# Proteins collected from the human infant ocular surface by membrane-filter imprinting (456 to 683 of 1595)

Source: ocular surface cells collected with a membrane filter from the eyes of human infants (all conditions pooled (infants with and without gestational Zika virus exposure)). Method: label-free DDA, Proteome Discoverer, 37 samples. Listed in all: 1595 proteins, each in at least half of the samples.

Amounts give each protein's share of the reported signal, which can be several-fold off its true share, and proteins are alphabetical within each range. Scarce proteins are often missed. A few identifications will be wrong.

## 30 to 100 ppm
  ACP1 (Low molecular weight phosphotyrosine protein phosphatase)
  ACTB (Isoform of P60709, Actin, cytoplasmic 1)
  ACTR1B (Beta-centractin)
  ADK (Adenosine kinase)
  AK1 (Adenylate kinase isoenzyme 1)
  AKR1C2 (Aldo-keto reductase family 1 member C2)
  AKR7A2 (Aflatoxin B1 aldehyde reductase member 2)
  ALDH1L1 (Cytosolic 10-formyltetrahydrofolate dehydrogenase)
  ALDOC (Fructose-bisphosphate aldolase C)
  ANP32A (Acidic leucine-rich nuclear phosphoprotein 32 family member A)
  ANXA8L1 (Annexin A8-like protein 1)
  AP1B1 (AP-1 complex subunit beta-1)
  ARHGAP1 (Rho GTPase-activating protein 1)
  ARPC3 (Actin-related protein 2/3 complex subunit 3)
  ATP6V1B2 (V-type proton ATPase subunit B, brain isoform)
  BZW1 (eIF5-mimic protein 2)
  C1S (Complement C1s subcomponent)
  CAB39 (Calcium-binding protein 39)
  CALU (Calumenin)
  CAPZA2 (F-actin-capping protein subunit alpha-2)
  CARHSP1 (Calcium-regulated heat-stable protein 1)
  CASP1 (Caspase-1)
  CASP7 (Caspase-7)
  CCDC6 (Coiled-coil domain-containing protein 6)
  CD9 (CD9 antigen)
  CFI (Complement factor I)
  CHMP4B (Charged multivesicular body protein 4b)
  COPA (Coatomer subunit alpha)
  COX5B (Cytochrome c oxidase subunit 5B, mitochondrial)
  CPNE3 (Copine-3)
  CPPED1 (Serine/threonine-protein phosphatase CPPED1)
  CRNN (Cornulin)
  CSTA (Cystatin-A)
  CTSS (Cathepsin S)
  CYCS (Cytochrome c)
  DSP (Desmoplakin)
  EEF1B2 (Elongation factor 1-beta)
  EIF2S3 (Eukaryotic translation initiation factor 2 subunit 3)
  EIF3B (Eukaryotic translation initiation factor 3 subunit B)
  EIF6 (Eukaryotic translation initiation factor 6)
  ENO2 (Gamma-enolase)
  ERP29 (Endoplasmic reticulum resident protein 29)
  F12 (Coagulation factor XII)
  FCGBP (IgGFc-binding protein)
  FKBP1A (Peptidyl-prolyl cis-trans isomerase FKBP1A)
  GALE (UDP-glucose 4-epimerase)
  GCA (Grancalcin)
  GLUD1 (Glutamate dehydrogenase 1, mitochondrial)
  GMPR2 (GMP reductase 2)
  GNB1 (Guanine nucleotide-binding protein G(I)/G(S)/G(T) subunit beta-1)
  GOT1 (Aspartate aminotransferase, cytoplasmic)
  GPD1L (Glycerol-3-phosphate dehydrogenase 1-like protein)
  GRN (Progranulin)
  GYG1 (Glycogenin-1)
  HADHA (Trifunctional enzyme subunit alpha, mitochondrial)
  HLA-DRA (HLA class II histocompatibility antigen, DR alpha chain)
  HNRNPH1 (Heterogeneous nuclear ribonucleoprotein H)
  HNRNPM (Heterogeneous nuclear ribonucleoprotein M)
  HNRNPU (Heterogeneous nuclear ribonucleoprotein U)
  HOPX (Homeodomain-only protein)
  IGHV5-10-1 (Immunoglobulin heavy variable 5-10-1)
  IGKV1D-33 (Immunoglobulin kappa variable 1D-33)
  IGKV2-24 (Immunoglobulin kappa variable 2-24)
  IGLV3-19 (Immunoglobulin lambda variable 3-19)
  IGLV7-46 (Immunoglobulin lambda variable 7-46)
  ITGB2 (Integrin beta-2)
  ITIH1 (Inter-alpha-trypsin inhibitor heavy chain H1)
  JUP (Junction plakoglobin)
  KPRP (Keratinocyte proline-rich protein)
  KRT16 (Keratin, type I cytoskeletal 16)
  KRT18 (Keratin, type I cytoskeletal 18)
  KRT78 (Keratin, type II cytoskeletal 78)
  KRT85 (Keratin, type II cuticular Hb5)
  LAMP1 (Lysosome-associated membrane glycoprotein 1)
  LGALS7 (Galectin-7)
  LMNB1 (Lamin-B1)
  LRG1 (Leucine-rich alpha-2-glycoprotein)
  LXN (Latexin)
  LYPLA1 (Acyl-protein thioesterase 1)
  MACROH2A1 (Core histone macro-H2A.1)
  MB (Myoglobin)
  MPST (3-mercaptopyruvate sulfurtransferase)
  MUC1 (Mucin-1)
  MYG1 (MYG1 exonuclease)
  MYO6 (Unconventional myosin-VI)
  NANS (N-acetylneuraminate-9-phosphate synthase)
  NCL (Nucleolin)
  NDRG2 (Isoform of Q9UN36, Protein NDRG2)
  NEDD8 (Ubiquitin-like protein NEDD8)
  NPC2 (NPC intracellular cholesterol transporter 2)
  NPM1 (Nucleophosmin)
  NQO2 (Ribosyldihydronicotinamide dehydrogenase [quinone])
  NT5C2 (Cytosolic purine 5'-nucleotidase)
  NUDT5 (ADP-sugar pyrophosphatase)
  NUTF2 (Nuclear transport factor 2)
  OSTF1 (Osteoclast-stimulating factor 1)
  PABPC1 (Polyadenylate-binding protein 1)
  PAFAH1B1 (Platelet-activating factor acetylhydrolase IB subunit beta)
  PCBP2 (Poly(rC)-binding protein 2)
  PDCD6 (Programmed cell death protein 6)
  PFKP (ATP-dependent 6-phosphofructokinase, platelet type)
  PGM2 (Phosphopentomutase)
  PHGDH (D-3-phosphoglycerate dehydrogenase)
  PLS1 (Plastin-1)
  PNP (Purine nucleoside phosphorylase)
  PPA2 (Inorganic pyrophosphatase 2, mitochondrial)
  PPP1R7 (Protein phosphatase 1 regulatory subunit 7)
  PRKCSH (Glucosidase 2 subunit beta)
  PSMA2 (Proteasome subunit alpha type-2)
  PSMA4 (Proteasome subunit alpha type-4)
  PSMB10 (Proteasome subunit beta type-10)
  PSMB2 (Proteasome subunit beta type-2)
  PSMB4 (Proteasome subunit beta type-4)
  PSMB8 (Proteasome subunit beta type-8)
  PSMB9 (Proteasome subunit beta type-9)
  PSMD2 (26S proteasome non-ATPase regulatory subunit 2)
  PTPA (Serine/threonine-protein phosphatase 2A activator)
  RAB10 (Ras-related protein Rab-10)
  RAB5C (Ras-related protein Rab-5C)
  RAC1 (Ras-related C3 botulinum toxin substrate 1)
  RPL15 (Large ribosomal subunit protein eL15)
  RPL7A (Large ribosomal subunit protein eL8)
  RPLP0 (Large ribosomal subunit protein uL10)
  RPS13 (Small ribosomal subunit protein uS15)
  RPS16 (Small ribosomal subunit protein uS9)
  RPS19 (Small ribosomal subunit protein eS19)
  RPS20 (Small ribosomal subunit protein uS10)
  RPS3A (Small ribosomal subunit protein eS1)
  RPS4X (Small ribosomal subunit protein eS4, X isoform)
  RPS5 (Small ribosomal subunit protein uS7)
  S100A14 (Protein S100-A14)
  S100A16 (Protein S100-A16)
  SCEL (Sciellin)
  SCP2 (Sterol carrier protein 2)
  SEC13 (Protein SEC13 homolog)
  SEPTIN2 (Septin-2)
  SERPINA4 (Kallistatin)
  SERPIND1 (Heparin cofactor 2)
  SH3BGRL3 (SH3 domain-binding glutamic acid-rich-like protein 3)
  SLC25A5 (ADP/ATP translocase 2)
  SMR3B (Submaxillary gland androgen-regulated protein 3B)
  SNX2 (Sorting nexin-2)
  SRI (Sorcin)
  SUMO2 (Small ubiquitin-related modifier 2)
  TIMP1 (Metalloproteinase inhibitor 1)
  TMPO (Lamina-associated polypeptide 2, isoforms beta/gamma)
  TP53I3 (Quinone oxidoreductase PIG3)
  TPD52 (Tumor protein D52)
  TPP1 (Tripeptidyl-peptidase 1)
  TPP2 (Tripeptidyl-peptidase 2)
  TRIM16 (Tripartite motif-containing protein 16)
  TSTD1 (Thiosulfate:glutathione sulfurtransferase)
  TWF1 (Twinfilin-1)
  UBE2L3 (Ubiquitin-conjugating enzyme E2 L3)
  UBE2N (Ubiquitin-conjugating enzyme E2 N)
  UBE2V1 (Ubiquitin-conjugating enzyme E2 variant 1)
  USP5 (Ubiquitin carboxyl-terminal hydrolase 5)
  VPS4B (Vacuolar protein sorting-associated protein 4B)
  XPNPEP1 (Xaa-Pro aminopeptidase 1)

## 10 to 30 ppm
  ACO1 (Cytoplasmic aconitate hydratase)
  ADSS2 (Adenylosuccinate synthetase isozyme 2)
  ALDH16A1 (Aldehyde dehydrogenase family 16 member A1)
  ARF4 (ADP-ribosylation factor 4)
  ATP1B1 (Sodium/potassium-transporting ATPase subunit beta-1)
  BDH2 (Dehydrogenase/reductase SDR family member 6)
  BLVRA (Biliverdin reductase A)
  BPI (Bactericidal permeability-increasing protein)
  C11orf54 (Ester hydrolase C11orf54)
  C5 (Complement C5)
  C7 (Complement component C7)
  CAT (Catalase)
  CD14 (Monocyte differentiation antigen CD14)
  CDC37 (Hsp90 co-chaperone Cdc37)
  CDH1 (Cadherin-1)
  CLIC6 (Chloride intracellular channel protein 6)
  CS (Citrate synthase, mitochondrial)
  CXCL17 (C-X-C motif chemokine 17)
  DCXR (L-xylulose reductase)
  DDX3X (ATP-dependent RNA helicase DDX3X)
  ERO1A (ERO1-like protein alpha)
  ESD (S-formylglutathione hydrolase)
  GALM (Galactose mutarotase)
  GARS1 (Glycine--tRNA ligase)
  GET3 (ATPase GET3)
  GLTP (Glycolipid transfer protein)
  H1-0 (Histone H1.0)
  HSPD1 (60 kDa heat shock protein, mitochondrial)
  HYOU1 (Hypoxia up-regulated protein 1)
  IGKV1-27 (Immunoglobulin kappa variable 1-27)
  IGLV2-11 (Immunoglobulin lambda variable 2-11)
  IGLV8-61 (Immunoglobulin lambda variable 8-61)
  IMPA1 (Inositol monophosphatase 1)
  ISG15 (Ubiquitin-like protein ISG15)
  LAMP2 (Lysosome-associated membrane glycoprotein 2)
  LASP1 (LIM and SH3 domain protein 1)
  MAPK3 (Mitogen-activated protein kinase 3)
  MARCKS (Myristoylated alanine-rich C-kinase substrate)
  MTHFD1 (C-1-tetrahydrofolate synthase, cytoplasmic)
  NAP1L4 (Nucleosome assembly protein 1-like 4)
  NAXE (NAD(P)H-hydrate epimerase)
  NIBAN1 (Protein Niban 1)
  PA2G4 (Proliferation-associated protein 2G4)
  PDIA4 (Protein disulfide-isomerase A4)
  PEA15 (Astrocytic phosphoprotein PEA-15)
  PHB1 (Prohibitin 1)
  PRDX4 (Peroxiredoxin-4)
  PSMC6 (26S proteasome regulatory subunit 10B)
  PSMD11 (26S proteasome non-ATPase regulatory subunit 11)
  PSMD7 (26S proteasome non-ATPase regulatory subunit 7)
  QARS1 (Glutamine--tRNA ligase)
  RAB14 (Ras-related protein Rab-14)
  RAB3D (Ras-related protein Rab-3D)
  RAB6A (Ras-related protein Rab-6A)
  RCN1 (Reticulocalbin-1)
  RNASE4 (Ribonuclease 4)
  RNASET2 (Ribonuclease T2)
  RPS25 (Small ribosomal subunit protein eS25)
  RRBP1 (Ribosome-binding protein 1)
  RTCB (RNA-splicing ligase RtcB homolog)
  S100A2 (Protein S100-A2)
  SERPINB6 (Serpin B6)
  SH3GLB2 (Endophilin-B2)
  TMOD3 (Tropomodulin-3)
  USP14 (Ubiquitin carboxyl-terminal hydrolase 14)
  VAMP8 (Vesicle-associated membrane protein 8)
  VPS25 (Vacuolar protein-sorting-associated protein 25)
  VPS35 (Vacuolar protein sorting-associated protein 35)
  VWA5A (von Willebrand factor A domain-containing protein 5A)